I79_009086 (Ubiquitin-conjugating enzyme E2 variant 1), Cricetulus griseus

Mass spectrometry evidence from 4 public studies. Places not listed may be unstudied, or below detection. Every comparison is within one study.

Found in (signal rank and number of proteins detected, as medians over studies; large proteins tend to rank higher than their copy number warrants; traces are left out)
  CHO-K1 cells	no. 660 of 5000 (2 studies, 240 to 1100)
  CHO-K1GS cells	no. 1400 of 4700 (1 study)

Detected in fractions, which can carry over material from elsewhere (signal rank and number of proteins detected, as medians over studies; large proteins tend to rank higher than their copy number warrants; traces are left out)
  CHO cells, culture medium	no. 260 of 1400 (1 study)
  CHO cells, subcellular fractions pooled	no. 1100 of 4600 (1 study)

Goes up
  non-antibody-producing CHO-K1GS cells grown in shake-flask culture | stationary phase (168 h) vs exponential growth phase (96 h) | 1.6-fold (n=4)